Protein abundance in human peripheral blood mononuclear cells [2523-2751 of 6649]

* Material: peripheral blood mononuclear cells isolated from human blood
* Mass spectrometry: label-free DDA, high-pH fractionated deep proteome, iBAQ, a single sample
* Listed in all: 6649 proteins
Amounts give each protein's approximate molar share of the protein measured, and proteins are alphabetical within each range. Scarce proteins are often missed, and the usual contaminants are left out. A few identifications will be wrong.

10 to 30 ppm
AAMP; ABLIM1; ACAT1; ACOT7; ACP2; ACSS2; ACYP2; AFG3L2; AGO1; AIDA; ALDH3B1; AMBP; ANGPT1; ANKRD13A; AP1S2; APCS; APOB; APPL2; ARFGEF1; ARHGAP9; ARL15; ARMC6; ARSA; ASPH; ASPSCR1.
ATP13A1; ATP2C1; ATP6AP1; ATP6AP2; ATXN2L; BABAM2; BAG5; BORCS8; CAD; CASP4; CBL; CBR4; CCDC22; CCDC90B; CDC42BPB; CDIPT; CHERP; CHMP2B; CHMP7; CHTOP; CIAO1; CIAO2A; CLDN3; CMAS; CMC2.
COA3; COMMD1; COPG2; COPS5; COPS7B; CRIP2; CRK; CRYZL1; CTBS; CUL5; DCAKD; DCTN4; DENND1C; DENND3; DHRS7B; DMAC2L; DTX3L; EDC4; EIF2B2; EIF4EBP1; ELMOD2; EMC7; ERBIN; ERLIN1; ETFDH.
EXOC4; EXOC5; FAHD2A/FAHD2B; FAM177A1; FAM50A; FDXR; FGL2; FKBP4; FSTL1; FUBP3; GABPA; GABPB1; GATAD2A; GATD3; GCN1; GCSAML; GHITM; GID8; GLTP; GNAI3; GNG7; GSTZ1; GTPBP4; GYS1; IDE.
IGHG2; IKZF3; ITSN2; KRR1; LIMA1; LRMDA; LYRM4; LZTFL1; MACROH2A2; MAGED2; MAP2K4; MCM3; MCRIP1; MIA2; MICAL1; MRPL13; MRPL27; MRPL33; MRPL40; MRPL41; MRPL43; MRPL53; MRPS34; MTFR1L; MTREX.
MX1; MYBBP1A; MYH11; MYL6B; MYO9B; NACA; NADK; NADSYN1; NCBP1; NCEH1; NCOA5; NDUFAF2; NDUFC2; NELFB; NFYA; NIFK; NOP2; NTMT1; NUP35; NXF1; OXA1L; PAF1; PBXIP1; PDE12; PDP1.
PEX14; PEX19; PFAS; PHPT1; PMPCA; POLR2B; POLR2I; POLR2L; PON1; PPME1; PPP1R3E; PPP2R5A; PPP2R5D; PPP4C; PRKCH; PRMT5; PUS1; PYHIN1; RAB24; RAB37; RAB3D; RABEP1; RDX; RHOF; RHOT1.
RIC8A; RILPL2; RNASEH2A; RNF126; SCPEP1; SDF2; SEC23IP; SERPINC1; SERPIND1; SGSH; SIN3A; SLC44A2; SLFN14; SMARCA5; SMARCD2; SMCHD1; SNX27; SPAG7; SPECC1; SRP72; SRRM1; ST3GAL6; STAM; STUB1; STX16.
STX6; SUMF2; SUSD1; TACC3; TFCP2; TGFBI; THOC3; TLE5; TMA16; TMEM11; TMEM126A; TMEM160; TOMM22; TOMM34; TOR1B; TRAFD1; TRAP1; TSSC4; TXN2; UBE2Z; UFM1; UMPS; USP9X; VPS33A; VPS37A.
VPS4A; WDR18; WDR37; ZPR1.